**Importin subunit alpha (VIT_07s0005g01100) in Vitis vinifera**

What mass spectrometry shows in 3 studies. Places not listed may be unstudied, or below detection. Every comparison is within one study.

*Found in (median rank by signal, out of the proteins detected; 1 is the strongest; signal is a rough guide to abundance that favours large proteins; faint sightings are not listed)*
  berry skin	#570 of 1000 (1 study)
  berry mesocarp	#800 of 1400 (1 study)
  leaf	#1700 of 2900 (1 study)
  leaf (Vitis vinifera with Grapevine red blotch virus)	#1800 of 3000 (1 study)
  leaf petiole (Vitis vinifera with Grapevine red blotch virus)	#2300 of 4000 (1 study)
  leaf petiole	#2500 of 3900 (1 study)